Homo sapiens SF3B2 (Splicing factor 3B subunit 2) (entries 1 to 291 of 1164)

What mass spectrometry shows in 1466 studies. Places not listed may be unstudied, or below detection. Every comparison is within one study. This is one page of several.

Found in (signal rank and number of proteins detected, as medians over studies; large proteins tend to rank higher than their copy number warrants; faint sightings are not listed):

  mammary xenograft tumor (Homo sapiens with Mus musculus)  #58 of 8100 (1 study)
  NCI-H929 cells  #69 of 8500 (1 study)
  Hep3B2.1-7 cells  #63 of 6600 (1 study)
  1BR3-hTERT cells  #83 of 7400 (1 study)
  RC-K8 cells  #87 of 7800 (1 study)
  Flp-In T-REx 293 cells  #95 of 8300 (1 study)
  iPSC-derived neuronal cells  #99 of 7600 (1 study)
  SNU-423 cells  #110 of 6600 (1 study)
  acute myeloid leukemia cells  #92 of 4300 (1 study)
  SNU-C5 cells  #130 of 8000 (1 study)
  SNU-C5 cells (Homo sapiens with Escherichia coli)  #140 of 9100 (1 study)
  T2 cells  #120 of 4700 (1 study)
  N/TERT-1 keratinocytes  #150 of 6900 (1 study)
  cancer cell lines  #150 of 6900 (2 studies, 140 to 160)
  naive pluripotent stem cells  #120 of 4300 (1 study)
  BeWo b30 cells  #120 of 4000 (1 study)
  iPSC-derived neural cells  #170 of 8300 (1 study)
  GSC456 glioblastoma stem cells  #160 of 7000 (1 study)
  SW480 and SW620 cells  #120 of 3700 (1 study)
  fibroblasts (Homo sapiens with Human betaherpesvirus 5)  #170 of 6900 (1 study)
  MCF7 and T47D cells  #170 of 7400 (1 study)
  NALM-6 cells  #180 of 8100 (1 study)
  C-28/I2 cells  #120 of 3800 (1 study)
  B-ALL cells  #91 of 1800 (1 study)
  D283 Med cells  #210 of 9600 (1 study)
  1321N1 cells  #230 of 11000 (1 study)
  JJN-3 cells  #200 of 8400 (1 study)
  ovarian clear cell carcinoma cells  #180 of 6100 (1 study)
  TIG-3 cells  #190 of 6700 (1 study)
  urothelial tumoroids  #140 of 3800 (1 study)
  SU.86.86 cells  #210 of 7900 (1 study)
  NCM460 cells  #86 of 1300 (1 study)
  KBM-7 cells  #200 of 7500 (1 study)
  KYSE-270 cells  #220 of 8300 (1 study)
  HFFF-TERT fibroblasts (Homo sapiens with human cytomegalovirus)  #180 of 5800 (1 study)
  stem cell-derived cerebral organoids  #180 of 5600 (1 study)
  HaCaT cells (Homo sapiens with Human alphaherpesvirus 1)  #180 of 5800 (1 study)
  A549 cells (Homo sapiens with Simian adenovirus Y25 with Severe acute respiratory syndrome coronavirus 2)  #190 of 6400 (1 study)
  MEL202 R625G-DEG cells  #220 of 7900 (1 study)
  pericytes (Homo sapiens with Severe acute respiratory syndrome coronavirus 2)  #200 of 6500 (1 study)
  Huh7 cells (Homo sapiens with MERS coronavirus)  #200 of 6900 (1 study)
  OMM2.3 cells  #140 of 3300 (1 study)
  giant cell tumor of bone cells  #210 of 7000 (1 study)
  T-ALL cells  #180 of 4800 (2 studies, 140 to 210)
  KM12L4a cells  #190 of 5600 (1 study)
  iPSC-derived cardioids  #170 of 4600 (1 study)
  astrocytes (Homo sapiens with Human immunodeficiency virus 1 with Severe acute respiratory syndrome coronavirus 2)  #190 of 5600 (1 study)
  EA.hy926 cells  #230 of 7900 (2 studies, 150 to 310)
  SCC13 cells  #170 of 4400 (1 study)
  Huh7 cells (Homo sapiens with SARS coronavirus)  #210 of 6500 (1 study)
  Expi293F cells  #160 of 3400 (1 study)
  osteosarcoma cells  #230 of 7100 (1 study)
  NCI-H1568 cells  #230 of 7200 (1 study)
  KM12 cells  #200 of 5500 (2 studies, 140 to 260)
  K029A cells  #220 of 6600 (1 study)
  embryonic stem cells  #230 of 7100 (6 studies, 68 to 980)
  MOLT-4 cells  #210 of 5600 (2 studies, 120 to 300)
  OPM-2 cells  #250 of 8100 (1 study)
  TEX cells  #230 of 6800 (1 study)
  cervical squamous cell carcinoma cells  #230 of 6300 (1 study)
  fibroblasts (Homo sapiens with Murine respirovirus)  #250 of 7300 (1 study)
  lymphoma cell lines  #280 of 9100 (1 study)
  Hs 578T cells  #220 of 5600 (2 studies, 130 to 310)
  KG-1a cells  #230 of 6000 (1 study)
  embryoid bodies  #250 of 7200 (1 study)
  MD55A3 cells  #260 of 7700 (1 study)
  293T cells (Homo sapiens with Severe acute respiratory syndrome coronavirus 2)  #260 of 7600 (1 study)
  neural stem cells  #270 of 8400 (2 studies, 220 to 320)
  pericytes (Homo sapiens with Human immunodeficiency virus 1 with Severe acute respiratory syndrome coronavirus 2)  #240 of 6500 (1 study)
  renal proximal tubular epithelial cells (Homo sapiens with BK polyomavirus)  #260 of 7500 (1 study)
  astrocytes (Homo sapiens with Severe acute respiratory syndrome coronavirus 2)  #220 of 5600 (1 study)
  BPH1 cells  #120 of 1600 (1 study)
  OCI-Ly1 cells  #270 of 7900 (1 study)
  renal proximal tubular epithelial cells  #260 of 7500 (1 study)
  LS180 cells  #320 of 11000 (1 study)
  peripheral blood AML blasts  #230 of 5500 (1 study)
  hESC-derived organoids  #260 of 7200 (1 study)
  prostate cancer cells  #260 of 7100 (3 studies, 88 to 340)
  urothelial tumor cells  #190 of 3700 (1 study)
  MDA-MB-435 cells  #140 of 2000 (1 study)
  MDA-MB-231-LM2 cells  #240 of 5600 (1 study)
  ERα-CALUX cells  #220 of 4700 (1 study)
  MDA-MB-468 cells  #240 of 5600 (5 studies, 130 to 370)
  LP-1 cells  #300 of 8100 (1 study)
  thymus  #180 of 3100 (1 study)
  mammary epithelial and breast cancer cell lines  #220 of 4300 (1 study)
  SET-2 cells  #260 of 5900 (1 study)
  SK-N-BE(2) cells (Homo sapiens with Human alphaherpesvirus 3)  #250 of 5600 (1 study)
  spleen  #190 of 3200 (1 study)
  lentoid bodies  #320 of 8700 (1 study)
  SF188 cells  #180 of 2800 (1 study)
  NCI-H660 cells  #340 of 9500 (1 study)
  451Lu cells  #220 of 4000 (1 study)
  GP2d cells  #280 of 6200 (1 study)
  HEK293T cells (Homo sapiens with Human immunodeficiency virus 1)  #100 of 800 (1 study)
  1411H cells  #160 of 2100 (1 study)
  gastric cancer cell lines  #310 of 7500 (1 study)
  Ewing sarcoma xenograft tumors (Homo sapiens with Mus musculus)  #270 of 5600 (1 study)
  BT-549 cells  #280 of 5900 (4 studies, 160 to 830)
  SK-MEL-28 cells  #300 of 7000 (2 studies)
  SKOV3-IP1 cells  #290 of 6300 (1 study)
  OV231 cells  #310 of 7200 (1 study)
  KARPAS-45 cells  #210 of 3400 (1 study)
  HFFF-TERT fibroblasts (Homo sapiens with Human betaherpesvirus 5)  #310 of 7000 (2 studies, 280 to 340)
  pancreatic cancer cell lines  #220 of 3500 (1 study)
  HPB-ALL cells  #220 of 3200 (1 study)
  SUM159PT cells  #280 of 5600 (6 studies, 230 to 1100)
  cultured cancer cells  #340 of 8300 (1 study)
  RH36 cells  #250 of 4300 (1 study)
  LM2 cells  #330 of 7400 (1 study)
  EGI-1 cells  #290 of 5800 (1 study)
  iPSC-derived retinal pigment epithelium  #330 of 7600 (1 study)
  HLE-B3 cells  #260 of 4600 (1 study)
  SKM-1 cells  #300 of 6000 (1 study)
  ALL-SIL cells  #230 of 3300 (1 study)
  LNCaP-abl cells  #170 of 1900 (1 study)
  CD34+ hematopoietic stem/progenitor cells  #330 of 7000 (1 study)
  trophectoderm-like cells  #370 of 8600 (1 study)
  HFFF-TERT fibroblasts  #330 of 6900 (2 studies, 270 to 380)
  COR-L24 cells  #370 of 8500 (1 study)
  CD4+CCR6+ T cells  #280 of 5000 (1 study)
  HK-2 cells (Homo sapiens with Severe acute respiratory syndrome coronavirus 2)  #260 of 4300 (1 study)
  SW1990 cells  #340 of 7000 (1 study)
  lung adenocarcinoma cells  #340 of 7100 (2 studies, 81 to 600)
  colon cancer cells  #320 of 6100 (1 study)
  peripheral blood leukocytes  #260 of 4100 (1 study)
  SH-SY5Y cells  #340 of 7100 (16 studies, middle half 270 to 470)
  urothelial cells (Homo sapiens with BK polyomavirus)  #350 of 7500 (1 study)
  P12-ICHIKAWA cells  #240 of 3300 (1 study)
  HFFF-TERT fibroblasts (Homo sapiens with Vaccinia virus)  #340 of 6900 (2 studies, 300 to 380)
  Burkitt lymphoma tumor  #280 of 4900 (1 study)
  regulatory T cells  #230 of 3100 (1 study)
  urothelial cells  #350 of 7500 (1 study)
  TT cells  #370 of 8100 (1 study)
  ventricular zone  #210 of 2600 (1 study)
  MM6 cells  #320 of 5900 (1 study)
  BJ-5ta cells  #330 of 6400 (1 study)
  peripheral blood leukemia cells  #310 of 5600 (3 studies, 220 to 340)
  PNT1A cells  #300 of 5300 (1 study)
  HCCLM3 cells  #320 of 5800 (1 study)
  EOL-1 cells  #320 of 5900 (1 study)
  valve interstitial cells  #360 of 7600 (1 study)
  Calu-3 cells  #360 of 7400 (2 studies, 210 to 510)
  CD4+ T cells  #300 of 5200 (4 studies, 170 to 380)
  KG-1 cells  #330 of 6000 (1 study)
  tumor  #330 of 6200 (1 study)
  OCI-AML5 cells  #320 of 5900 (1 study)
  OVCAR-3 cells  #360 of 7300 (3 studies, 300 to 630)
  dermal microvascular endothelial cells  #350 of 6700 (2 studies, 260 to 430)
  proximal tubular epithelial cells  #340 of 6400 (1 study)
  epithelial cells  #230 of 2900 (1 study)
  neuroblastoma cells  #220 of 2700 (2 studies)
  neural stem cell spheroids  #220 of 2600 (1 study)
  22Rv1 cells  #310 of 5100 (9 studies, middle half 200 to 400)
  CCRF-CEM cells  #260 of 3600 (1 study)
  peripheral blood mononuclear cells  #330 of 5900 (5 studies, 260 to 940)
  HSB-2 cells  #250 of 3300 (1 study)
  breast cell lines  #210 of 2300 (1 study)
  RS4;11 cells  #330 of 5800 (1 study)
  pleura  #320 of 5500 (1 study)
  OECM-1 cells  #360 of 6700 (1 study)
  HCT116 cells  #310 of 5100 (34 studies, middle half 210 to 420)
  A549-ACE2 cells (Homo sapiens with Severe acute respiratory syndrome coronavirus 2)  #330 of 5700 (3 studies, 230 to 790)
  RKO cells  #320 of 5200 (9 studies, middle half 260 to 390)
  LM3 cells  #320 of 5300 (1 study)
  SK-N-SH cells (Homo sapiens with Severe acute respiratory syndrome coronavirus 2)  #300 of 4600 (1 study)
  NT2 cells  #350 of 6100 (2 studies, 280 to 410)
  SK-N-SH cells  #260 of 3300 (1 study)
  Caco-2 cells (Homo sapiens with Severe acute respiratory syndrome coronavirus 2)  #320 of 5100 (4 studies, 260 to 370)
  UT-7 cells  #340 of 5900 (1 study)
  U1 cells (Homo sapiens with Human immunodeficiency virus 1)  #360 of 6400 (1 study)
  Patu-T cells  #230 of 2800 (1 study)
  HAP1 cells  #370 of 7000 (12 studies, middle half 200 to 560)
  stem cell-derived islets  #310 of 4700 (1 study)
  PLB-985 cells  #340 of 5900 (1 study)
  HEL92.1.7 cells  #340 of 5800 (1 study)
  A1847 cells  #300 of 4400 (1 study)
  JeKo-1 cells  #340 of 5500 (1 study)
  EBC-1 cells  #320 of 5000 (2 studies, 200 to 440)
  umbilical cord blood  #210 of 2200 (1 study)
  Caco-2 cells  #320 of 4900 (6 studies, 180 to 1700)
  testis  #340 of 5700 (1 study)
  LNCaP AI cells  #370 of 6700 (1 study)
  HMC3 cells  #410 of 8100 (2 studies, 330 to 490)
  PL-21 cells  #350 of 5700 (1 study)
  A549-ACE2 cells  #340 of 5700 (3 studies, 190 to 830)
  HUVEC-CS cells  #350 of 5900 (1 study)
  ACH-3P cells  #230 of 2600 (1 study)
  293T cells  #340 of 5400 (2 studies, 260 to 420)
  DKFZ-BT40 cells  #340 of 5600 (1 study)
  RD cells (Homo sapiens with Enterovirus A71)  #240 of 2600 (1 study)
  SeAx cells  #270 of 3500 (1 study)
  MAST109 cells  #430 of 8700 (1 study)
  MUTZ-3 cells  #300 of 4200 (1 study)
  SIG-M5 cells  #360 of 5800 (1 study)
  Huh7 cells  #380 of 6500 (14 studies, middle half 330 to 600)
  Mono-Mac-6 cells  #360 of 6000 (1 study)
  SD-1 cells  #350 of 5700 (1 study)
  A549 cells (Homo sapiens with Human adenovirus C serotype 5)  #350 of 5600 (1 study)
  ML-2 cells  #360 of 5800 (1 study)
  Mast97 cells  #440 of 8700 (1 study)
  ME-1 cells  #360 of 5800 (1 study)
  RERF-LC-KJ cells  #270 of 3300 (1 study)
  AC16 cells (Homo sapiens with Severe acute respiratory syndrome coronavirus 2)  #310 of 4400 (1 study)
  A549-hACE2 cells  #390 of 6700 (1 study)
  Jurkat cells  #360 of 5900 (18 studies, middle half 290 to 530)
  SW620 cells  #340 of 5000 (6 studies, 230 to 930)
  MEG-01 cells  #410 of 7300 (2 studies, 360 to 450)
  pancreatic cancer cells  #380 of 6300 (3 studies, 140 to 440)
  OCI-AML2 cells  #350 of 5200 (2 studies, 340 to 360)
  LOUCY cells  #290 of 3600 (1 study)
  PSN1 cells  #450 of 8900 (1 study)
  Kasumi-1 cells  #320 of 4500 (3 studies, 210 to 360)
  induced pluripotent stem cells  #400 of 7000 (20 studies, middle half 330 to 470)
  A549-hACE2 cells (Homo sapiens with Severe acute respiratory syndrome coronavirus 2)  #400 of 6700 (1 study)
  glioma stem cells  #400 of 7000 (3 studies, 370 to 480)
  conventional CD4+ T cells  #260 of 3000 (1 study)
  AC16 cells  #390 of 6500 (2 studies, 340 to 440)
  NCI-H838 cells  #270 of 3100 (1 study)
  U937 cells  #360 of 5400 (6 studies, 190 to 900)
  telencephalic organoids  #370 of 5900 (1 study)
  pancreatic neuroendocrine neoplasm  #410 of 7000 (1 study)
  CD34+ bone marrow cells  #310 of 4100 (1 study)
  SCaBER cells  #360 of 5400 (1 study)
  double-positive cells  #370 of 5800 (1 study)
  pluripotent stem cells  #370 of 5600 (1 study)
  HSMM-C3 cells  #320 of 4100 (1 study)
  Calu-3 cells (Homo sapiens with Severe acute respiratory syndrome coronavirus 2)  #420 of 7400 (4 studies, 160 to 710)
  WPMY-1 cells  #270 of 3100 (1 study)
  PEER cells  #290 of 3400 (1 study)
  neurons  #380 of 5800 (1 study)
  CD8+ CAR-T cells  #400 of 6400 (1 study)
  A375 cells  #370 of 5600 (16 studies, middle half 270 to 480)
  Huh7 cells (Homo sapiens with Severe acute respiratory syndrome coronavirus 2)  #380 of 5900 (2 studies, 250 to 510)
  DKFZ-BT66 cells  #380 of 5700 (1 study)
  HEK293T cells  #340 of 4700 (50 studies, middle half 210 to 470)
  MRC-5 cells (Homo sapiens with Simian adenovirus Y25 with Severe acute respiratory syndrome coronavirus 2)  #390 of 5900 (1 study)
  cortical plate  #260 of 2600 (1 study)
  HEK293T cells (Homo sapiens with Human immunodeficiency virus 2)  #140 of 820 (1 study)
  A2780 cells  #400 of 6100 (4 studies, 160 to 660)
  NB4 cells  #360 of 4900 (2 studies, 300 to 410)
  PEO1 cells  #400 of 6300 (1 study)
  HMy2.C1R cells  #450 of 7700 (1 study)
  PeTa cells  #310 of 3700 (1 study)
  SEM cells  #460 of 8100 (1 study)
  A-498 cells  #380 of 5300 (2 studies, 250 to 500)
  neural progenitor cells  #320 of 4000 (6 studies, 230 to 690)
  pluripotent stem cell-derived neurons  #330 of 4100 (1 study)
  SW48 cells  #300 of 3400 (1 study)
  LS1034 cells  #460 of 7900 (1 study)
  MM.1S cells  #390 of 5600 (8 studies, middle half 340 to 640)
  tumor pericytes  #390 of 5600 (1 study)
  U2OS cells  #360 of 4800 (20 studies, middle half 290 to 660)
  MOLT-16 cells  #300 of 3400 (1 study)
  VCaP cells  #420 of 6300 (2 studies, 220 to 610)
  GAMG cells  #440 of 7000 (2 studies, 410 to 480)
  LN-229 cells  #280 of 2900 (1 study)
  H460 cells  #370 of 4800 (2 studies, 350 to 380)
  A549 cells  #420 of 6200 (31 studies, middle half 330 to 600)
  SW480 cells  #430 of 6500 (9 studies, middle half 250 to 440)
  HFF-1 cells (Homo sapiens with Human betaherpesvirus 5)  #380 of 5100 (1 study)
  chorionic villus  #140 of 680 (1 study)
  diffuse intrinsic pontine glioma cells  #280 of 2600 (1 study)
  memory T cells  #400 of 5500 (1 study)
  SQ20B cells  #310 of 3200 (1 study)
  colorectal cancer organoids  #430 of 6200 (3 studies, 200 to 1100)
  bladder cancer cell lines  #380 of 4900 (1 study)
  WM-266-4 cells  #270 of 2500 (1 study)
  THP-1 macrophages (Homo sapiens with Vaccinia virus)  #470 of 7200 (1 study)
  KMS-34 cells  #380 of 4700 (1 study)
  medulloblastoma  #480 of 7700 (2 studies, 330 to 630)
  OKF6/TERT1 cells  #350 of 4100 (1 study)
  WM239A cells  #470 of 7200 (1 study)
  DAOY cells  #420 of 5900 (2 studies, 230 to 620)
  KCNR cells  #520 of 8700 (1 study)
  HepG2 cells  #430 of 6000 (20 studies, middle half 360 to 600)
  MCF7 cells  #360 of 4200 (36 studies, middle half 240 to 540)
  HL-60 cells  #370 of 4600 (6 studies, 99 to 620)
  MFM223 and MDA-MB-231 cells  #460 of 6900 (1 study)
  SK-N-SH cells (Homo sapiens with Japanese encephalitis virus)  #310 of 3200 (1 study)
  A431/CCKBR cells  #330 of 3500 (1 study)
  A549 cells (Homo sapiens with Influenza A virus)  #470 of 7100 (4 studies, 220 to 700)
  RD cells  #490 of 7700 (2 studies, 330 to 650)
  iPSC-derived podocytes  #320 of 3400 (1 study)
  HEK293 cells  #410 of 5400 (53 studies, middle half 280 to 500)
  WaGa cells (Homo sapiens with Merkel cell polyomavirus)  #360 of 4200 (1 study)
  NBL-S cells  #350 of 3900 (1 study)
  BT-474 cells  #430 of 5800 (4 studies, 160 to 670)
  SK-N-SH cells (Homo sapiens with West Nile virus)  #320 of 3200 (1 study)
  temporal artery  #360 of 4200 (1 study)
  T-REx-293 cells  #480 of 7100 (2 studies, 240 to 710)